## Surface-shaved proteins of a bovine mastitis Staphylococcus aureus isolate grown in iron-depleted RPMI under oxygen limitation (rows 1–255 of 511)

Staphylococcus aureus from a cow with chronic, subclinical mastitis, the first isolate recovered from the infection, was grown in RPMI 1640 with the iron chelator deferoxamine in sealed, unshaken tubes to mimic iron and oxygen limitation in the udder. Cells were harvested in early stationary phase. Their intact surfaces were briefly digested with trypsin so that exposed protein segments were released and identified by label-free LC-MS/MS.

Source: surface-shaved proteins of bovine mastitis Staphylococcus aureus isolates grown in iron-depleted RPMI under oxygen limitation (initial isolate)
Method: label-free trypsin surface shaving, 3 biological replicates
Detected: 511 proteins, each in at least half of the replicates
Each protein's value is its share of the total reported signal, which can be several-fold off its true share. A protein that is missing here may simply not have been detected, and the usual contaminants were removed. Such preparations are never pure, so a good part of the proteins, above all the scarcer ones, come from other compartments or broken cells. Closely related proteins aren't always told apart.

id,protein_id,description,share (ppm)
EJE56555.1,EJE56555.1,glyceraldehyde-3-phosphate dehydrogenase,54000
pflB,Q2YV53,Formate acetyltransferase,46000
fda,Q2YWF3,Fructose-bisphosphate aldolase class 1,43000
ldh2,Q2YWF6,L-lactate dehydrogenase 2,37000
EJE56743.1,EJE56743.1,autolysin,23000
EJE55356.1,EJE55356.1,hypothetical protein Newbould305_2511,22000
EJE55320.1,EJE55320.1,iron-regulated cell wall-anchored protein,20000
tuf,Q2YSB3,Elongation factor Tu,19000
eno,Q2YSE8,Enolase,17000
isdA,Q2YX95,Iron-regulated surface determinant protein A,15000
ahpC,Q2YVK2,Alkyl hydroperoxide reductase C,13000
qoxA,Q2YX14,Probable quinol oxidase subunit 2,12000
prsA,Q2YTZ6,Foldase protein PrsA,10000
dnaK,Q2YT47,Chaperone protein DnaK,9800
rplD,Q2YYP7,Large ribosomal subunit protein uL4,9400
pyk,Q2YTE3,Pyruvate kinase,9300
CXU16909.1,CXU16909.1,peptidoglycan endo-beta-N-acetylglucosaminidase,9300
rpsI,Q2YYM9,Small ribosomal subunit protein uS9,9200
EJE57358.1,EJE57358.1,hypothetical protein Newbould305_0930,9000
EJE55981.1,EJE55981.1,DNA-binding protein II,8300
EJE55561.1,EJE55561.1,cell division protein FtsZ,8200
rpsJ,Q2YYP5,Small ribosomal subunit protein uS10,7800
acpP,Q2YXI4,Acyl carrier protein,7700
rpsE,Q2YYL4,Small ribosomal subunit protein uS5,7500
isaA,Q2YWD9,Probable transglycosylase IsaA,7500
asp23,Q2YYG3,Alkaline shock protein 23,7500
rplU,Q2YT83,Large ribosomal subunit protein bL21,7500
EJE55422.1,EJE55422.1,"iron compound ABC transporter, iron compound-binding protein",7300
EJE57010.1,EJE57010.1,cold shock protein,7200
rpmD,Q2YYL5,Large ribosomal subunit protein uL30,7200
rpsM,Q2YYM0,Small ribosomal subunit protein uS13,7100
rplQ,Q2YYM3,Large ribosomal subunit protein bL17,7000
CXU54354.1,CXU54354.1,ABC transporter substrate-binding protein,7000
rpsF,Q2YVJ2,Small ribosomal subunit protein bS6,6800
EJE56930.1,EJE56930.1,hypothetical protein Newbould305_0499,6700
rpsS,Q2YYQ0,Small ribosomal subunit protein uS19,6700
rpsL,Q2YSB6,Small ribosomal subunit protein uS12,6500
CAI81975.1,CAI81975.1,probable zinc-binding lipoprotein,6300
tpiA,Q2YSF0,Triosephosphate isomerase,6300
sbi,Q2YVZ4,Immunoglobulin-binding protein Sbi,5900
rpmC,Q2YYN0,Large ribosomal subunit protein uL29,5900
rpmA,Q2YT85,Large ribosomal subunit protein bL27,5900
groEL,Q2YUD8,Chaperonin GroEL,5400
SAB0772,Q2YWN8,UPF0337 protein SAB0772,5400
rplV,Q2YYQ1,Large ribosomal subunit protein uL22,5300
EJE57363.1,EJE57363.1,hypothetical protein Newbould305_0935,5200
clpL,Q2YWB1,ATP-dependent Clp protease ATP-binding subunit ClpL,5200
SAB1778c,Q2YTZ2,UPF0342 protein SAB1778c,5200
ldh1,Q2YV38,L-lactate dehydrogenase 1,5100
EJE57571.1,EJE57571.1,putative translaldolase,5000
EJE57117.1,EJE57117.1,bifunctional acetaldehyde-CoA/alcohol dehydrogenase,4900
fusA,Q2YSB4,Elongation factor G,4900
EJE55846.1,EJE55846.1,transketolase,4800
isaB,Q2YZ63,Immunodominant staphylococcal antigen B,4700
tig,Q2YTB4,Trigger factor,4500
adh,Q2YSX0,Alcohol dehydrogenase,4400
rplM,Q2YYM8,Large ribosomal subunit protein uL13,4400
SAB1569,Q2YTD0,Putative universal stress protein SAB1569,4400
EJE56406.1,EJE56406.1,iron-repressed lipoprotein,4400
CAI80470.1,CAI80470.1,leukocidin chain lukM precursor,4400
EJE56572.1,EJE56572.1,extracellular matrix and plasma binding protein precursor,4300
rplF,Q2YYL2,Large ribosomal subunit protein uL6,4200
CAI80471.1,CAI80471.1,Panton-Valentine leukocidin LukF-PV chain precursor,4200
rpsC,Q2YYQ2,Small ribosomal subunit protein uS3,4200
SAB1876c,Q2YU83,Uncharacterized leukocidin-like protein 2,4100
EJE55428.1,EJE55428.1,cell surface protein,4100
EJE55354.1,EJE55354.1,pyruvate dehydrogenase E1 component beta subunit,4000
rplA,Q2YSC3,Large ribosomal subunit protein uL1,4000
rpsH,Q2YYL1,Small ribosomal subunit protein uS8,4000
rplB,Q2YYP9,Large ribosomal subunit protein uL2,3800
ebpS,Q2YY76,Elastin-binding protein EbpS,3800
CAI80376.1,CAI80376.1,ferrichrome ABC transporter lipoprotein,3800
EJE56575.1,EJE56575.1,cold-shock protein C,3800
EJE57625.1,EJE57625.1,serine protease,3800
tsf,Q2YXL1,Elongation factor Ts,3700
EJE56520.1,EJE56520.1,hypothetical protein Newbould305_1272,3700
isdE,Q2YX92,High-affinity heme uptake system protein IsdE,3700
rpsG,Q2YSB5,Small ribosomal subunit protein uS7,3600
rplK,Q2YSC4,Large ribosomal subunit protein uL11,3500
rplI,Q2YUQ6,Large ribosomal subunit protein bL9,3500
EJE55355.1,EJE55355.1,pyruvate dehydrogenase E1 component alpha subunit,3500
rpsD,Q2YTH0,Small ribosomal subunit protein uS4,3400
rpsP,Q2YXH8,Small ribosomal subunit protein bS16,3400
EJE57096.1,EJE57096.1,acetoin reductase,3200
EJE55577.1,EJE55577.1,dihydroorotase,3100
rplO,Q2YYL6,Large ribosomal subunit protein uL15,3100
EJE55117.1,EJE55117.1,fructose-bisphosphate aldolase,3100
SAB0837,Q2YWW3,Uncharacterized protein SAB0837,3000
lytH,Q2YT98,Probable cell wall amidase LytH,3000
rplE,Q2YYK9,Large ribosomal subunit protein uL5,2900
infC,Q2YTA9,Translation initiation factor IF-3,2800
greA,Q2YT68,Transcription elongation factor GreA,2800
EJE55307.1,EJE55307.1,extracellular amino acid binding ABC transporter,2700
EJE55305.1,EJE55305.1,hypothetical protein Newbould305_2593,2700
EJE57369.1,EJE57369.1,hypothetical protein Newbould305_0941,2700
rplX,Q2YYK8,Large ribosomal subunit protein uL24,2700
pfkA,Q2YTE2,ATP-dependent 6-phosphofructokinase,2600
rplT,Q2YTB1,Large ribosomal subunit protein bL20,2500
SAB1875c,Q2YU84,Uncharacterized leukocidin-like protein 1,2500
CXU91358.1,CXU91358.1,Putative secretion accessory protein EsaA/YueB,2500
rpsU,Q2YT04,Small ribosomal subunit protein bS21,2500
EJE55218.1,EJE55218.1,cysteine synthase,2500
CAI81448.1,CAI81448.1,hypothetical protein SAB1759,2500
SAB2248c,Q2YZ16,Uncharacterized lipoprotein SAB2248c,2500
EJE56486.1,EJE56486.1,hypothetical protein Newbould305_1238,2400
rpsB,Q2YXL2,Small ribosomal subunit protein uS2,2400
floA,Q2YT06,Flotillin-like protein FloA,2300
EJE57601.1,EJE57601.1,D-alanine aminotransferase,2300
EJE55547.1,EJE55547.1,DNA-binding protein,2200
pgk,Q2YSF1,Phosphoglycerate kinase,2200
hpf,Q2YSH7,Ribosome hibernation promotion factor,2200
EJE56681.1,EJE56681.1,oligopeptide binding protein,2200
EJE56902.1,EJE56902.1,malate:quinone oxidoreductase,2200
EJE57797.1,EJE57797.1,"peptidase, rhomboid family protein",2200
EJE55248.1,EJE55248.1,hypothetical protein Newbould305_2536,2100
rpsT,Q2YT41,Small ribosomal subunit protein bS20,2100
EJE56313.1,EJE56313.1,50S ribosomal protein L7/L12,2100
rplY,Q2YVY4,Large ribosomal subunit protein bL25,2000
EJE56327.1,EJE56327.1,branched-chain amino acid aminotransferase,2000
frr,Q2YXK9,Ribosome-recycling factor,2000
rpsK,Q2YYM1,Small ribosomal subunit protein uS11,1900
EJE56389.1,EJE56389.1,hypothetical protein Newbould305_1141,1900
EJE57641.1,EJE57641.1,thiol peroxidase,1800
carB,Q2YXG5,Carbamoyl phosphate synthase large chain,1800
EJE57085.1,EJE57085.1,ornithine cyclodeaminase protein,1800
rplC,Q2YYP6,Large ribosomal subunit protein uL3,1800
codY,Q2YXL3,Global transcriptional regulator CodY,1800
EJE57365.1,EJE57365.1,alkyl hydroperoxide reductase subunit F,1800
groES,Q2YUD7,Co-chaperonin GroES,1800
CAI80715.1,CAI80715.1,alpha-hemolysin precursor,1700
EJE57134.1,EJE57134.1,heme-degrading monooxygenase IsdI,1700
EJE56290.1,EJE56290.1,pyridoxal biosynthesis lyase PdxS,1700
EJE56309.1,EJE56309.1,transcription antitermination protein,1700
recA,Q2YXN2,Protein RecA,1700
tyrS,Q2YTG1,Tyrosine--tRNA ligase,1700
secA,Q2YSH6,Protein translocase subunit SecA,1600
rplW,Q2YYP8,Large ribosomal subunit protein uL23,1600
EJE55959.1,EJE55959.1,penicillin-binding protein 2,1600
metK,Q2YTK1,S-adenosylmethionine synthase,1600
EJE56933.1,EJE56933.1,hypothetical protein Newbould305_0502,1500
ackA,Q2YTC9,Acetate kinase,1500
EJE55334.1,EJE55334.1,pyruvate carboxylase,1500
EJE55352.1,EJE55352.1,dihydrolipoamide dehydrogenase,1500
purH,Q2YX50,Bifunctional purine biosynthesis protein PurH,1500
rplN,Q2YYK7,Large ribosomal subunit protein uL14,1400
isdG,Q2YX89,Heme oxygenase (staphylobilin-producing),1400
gatB,Q2YU27,Aspartyl/glutamyl-tRNA(Asn/Gln) amidotransferase subunit B,1400
EJE57501.1,EJE57501.1,hypothetical protein Newbould305_0033,1400
rplJ,Q2YSC2,Large ribosomal subunit protein uL10,1400
EJE56173.1,EJE56173.1,secretory antigen precursor,1400
EJE57598.1,EJE57598.1,hypothetical protein Newbould305_0131,1400
atpA,Q2YUJ9,ATP synthase subunit alpha,1400
EJE56464.1,EJE56464.1,MarR family transcriptional regulator,1400
rplR,Q2YYL3,Large ribosomal subunit protein uL18,1300
ltaS,Q2YSL2,Lipoteichoic acid synthase,1300
EJE56262.1,EJE56262.1,hypothetical protein Newbould305_1751,1300
EJE55314.1,EJE55314.1,NPQTN specific sortase B,1200
serS,Q2YUR2,Serine--tRNA ligase,1200
purB,Q2YU66,Adenylosuccinate lyase,1200
infB,Q2YXP7,Translation initiation factor IF-2,1200
EJE57021.1,EJE57021.1,DNA polymerase III subunit beta,1200
guaB,Q2YVL6,Inosine-5'-monophosphate dehydrogenase,1200
EJE56755.1,EJE56755.1,phosphoribosylaminoimidazole carboxylase ATPase subunit,1200
EJE55317.1,EJE55317.1,hypothetical protein Newbould305_2472,1200
ftnA,Q2YU34,Bacterial non-heme ferritin,1200
EJE57083.1,EJE57083.1,iron-regulated lipoprotein,1200
rnj2,Q2YXP1,Ribonuclease J 2,1100
glmM,Q2YYE6,Phosphoglucosamine mutase,1100
EJE56558.1,EJE56558.1,phosphoglyceromutase,1100
deoB,Q2YUU3,Phosphopentomutase,1100
purL,Q2YX54,Phosphoribosylformylglycinamidine synthase subunit PurL,1100
EJE56057.1,EJE56057.1,ferrichrome ABC transporter lipoprotein,1100
EJE56333.1,EJE56333.1,"hydrolase, haloacid dehalogenase-like protein",1100
rplS,Q2YXM4,Large ribosomal subunit protein bL19,1100
sucC,Q2YXM1,Succinate--CoA ligase [ADP-forming] subunit beta,1100
EJE55609.1,EJE55609.1,3-oxoacyl-(acyl-carrier protein) reductase,1100
EJE55845.1,EJE55845.1,hypothetical protein Newbould305_2113,1000
argS,Q2YSW8,Arginine--tRNA ligase,1000
rpmF,Q2YX97,Large ribosomal subunit protein bL32,1000
EJE55900.1,EJE55900.1,aspartate semialdehyde dehydrogenase,1000
rpoA,Q2YYM2,DNA-directed RNA polymerase subunit alpha,1000
EJE57607.1,EJE57607.1,thioredoxin family protein,990
EJE57474.1,EJE57474.1,hypothetical protein Newbould305_0006,960
EJE56509.1,EJE56509.1,ribonucleotide-diphosphate reductase subunit alpha,950
EJE55556.1,EJE55556.1,penicillin-binding protein 1,950
EJE57609.1,EJE57609.1,phenylalanyl-tRNA synthetase beta subunit,940
EJE55507.1,EJE55507.1,bacterioferritin comigratory protein,920
EJE56884.1,EJE56884.1,dihydroorotate dehydrogenase 2,910
EJE55285.1,EJE55285.1,hypothetical protein Newbould305_2573,910
EJE56546.1,EJE56546.1,thioredoxin reductase,890
spoVG,Q2YVU7,Putative septation protein SpoVG,890
EJE56747.1,EJE56747.1,autolysis and methicillin resistant-related protein,890
EJE55984.1,EJE55984.1,GTP-binding protein EngA,880
lysS,Q2YVW8,Lysine--tRNA ligase,880
guaA,Q2YVL5,GMP synthase [glutamine-hydrolyzing],880
SAB1275c,Q2YXZ9,Probable CtpA-like serine protease,870
clpC,Q2YSD6,ATP-dependent Clp protease ATP-binding subunit ClpC,850
EJE55249.1,EJE55249.1,oligopeptide transporter substrate binding protein,840
tarI1,Q2YV73,Ribitol-5-phosphate cytidylyltransferase 1,830
CAI82120.1,CAI82120.1,probable D-specific D-2-hydroxyacid dehydrogenase,830
EJE56588.1,EJE56588.1,thioredoxin,830
upp,Q2YUJ2,Uracil phosphoribosyltransferase,820
EJE55438.1,EJE55438.1,hypothetical protein Newbould305_2393,780
atpD,Q2YUK1,ATP synthase subunit beta,770
cdr,Q2YWW1,Coenzyme A disulfide reductase,750
EJE56574.1,EJE56574.1,thermonuclease precursor,750
rnj1,Q2YX35,Ribonuclease J 1,750
EJE56675.1,EJE56675.1,3-oxoacyl-ACP synthase II,740
CXU83003.1,CXU83003.1,Lipoprotein (pheromone precursor),740
rpmB,Q2YXJ2,Large ribosomal subunit protein bL28,730
proS,Q2YXK5,Proline--tRNA ligase,700
gpsB,Q2YY60,Cell cycle protein GpsB,690
EJE56691.1,EJE56691.1,thimet oligopeptidase,690
SAB0972c,Q2YX68,UPF0637 protein SAB0972c,670
SAB1488c,Q2YT61,UPF0297 protein SAB1488c,660
EJE56701.1,EJE56701.1,enoyl-(acyl carrier protein) reductase,660
EJE57613.1,EJE57613.1,hypothetical protein Newbould305_0146,660
SAB0881,Q2YWW8,Putative phosphoesterase SAB0881,650
ppaC,Q2YU53,Probable manganese-dependent inorganic pyrophosphatase,650
grpE,Q2YT46,Protein GrpE,640
gatA,Q2YU51,Glutamyl-tRNA(Gln) amidotransferase subunit A,600
rpsR,Q2YVJ0,Small ribosomal subunit protein bS18,600
valS,Q2YTA0,Valine--tRNA ligase,600
CXU76503.1,CXU76503.1,phospholipase C,600
hemL2,Q2YU22,"Glutamate-1-semialdehyde 2,1-aminomutase 2",590
glyA,Q2YUJ1,Serine hydroxymethyltransferase,580
EJE56362.1,EJE56362.1,phosphotransacetylase,580
EJE55357.1,EJE55357.1,peptide deformylase,580
asnS,Q2YY52,Asparagine--tRNA ligase,580
aspS,Q2YT75,Aspartate--tRNA ligase,570
CAI79694.1,CAI79694.1,DNA gyrase subunit A,560
scdA,Q2YV69,Iron-sulfur cluster repair protein ScdA,560
rpoB,Q2YSB9,DNA-directed RNA polymerase subunit beta,550
EJE55868.1,EJE55868.1,peptide methionine sulfoxide reductase regulator,540
gpmA,Q2YVZ6,"2,3-bisphosphoglycerate-dependent phosphoglycerate mutase",540
EJE56946.1,EJE56946.1,ABC-2 type transporter,530
EJE56623.1,EJE56623.1,D-alanine lipoteichoic acid and wall teichoic acid esterification secreted protein,520
gatC,Q2YU75,Aspartyl/glutamyl-tRNA(Asn/Gln) amidotransferase subunit C,510
EJE55429.1,EJE55429.1,hypothetical protein Newbould305_2384,500
efp,Q2YT00,Elongation factor P,500
EJE56016.1,EJE56016.1,glucose-6-phosphate 1-dehydrogenase,500
EJE55560.1,EJE55560.1,cell division protein,500
EJE56175.1,EJE56175.1,dehydrogenase family protein,490
EJE55101.1,EJE55101.1,hypothetical protein Newbould305_2645,490
EJE55437.1,EJE55437.1,hypothetical protein Newbould305_2392,490
pyrH,Q2YXL0,Uridylate kinase,480
EJE55708.1,EJE55708.1,transcription elongation factor NusA,470
CXU20027.1,CXU20027.1,Rod shape-determining protein,470
EJE55458.1,EJE55458.1,staphopain cysteine proteinase,460
EJE55339.1,EJE55339.1,GTP-binding elongation factor protein,460
EJE56806.1,EJE56806.1,ABC transporter,460
CAI81965.1,CAI81965.1,nitrate reductase alpha chain,450
purQ,Q2YX55,Phosphoribosylformylglycinamidine synthase subunit PurQ,450
SAB0807,Q2YWP9,Type II NADH:quinone oxidoreductase,450
EJE57348.1,EJE57348.1,GTP-dependent nucleic acid-binding protein EngD,440

Glycolytic and fermentative enzymes such as glyceraldehyde-3-phosphate dehydrogenase, formate acetyltransferase, fructose-bisphosphate aldolase and L-lactate dehydrogenase lead the list, with ribosomal proteins and chaperones also prominent. Such cytoplasmic proteins are routinely recovered by surface shaving, whether through some cell lysis or true surface association, so the list is not purely cell-wall proteins. Iron-regulated surface proteins such as IsdA and an iron-regulated cell wall-anchored protein rank high, in keeping with growth under iron limitation.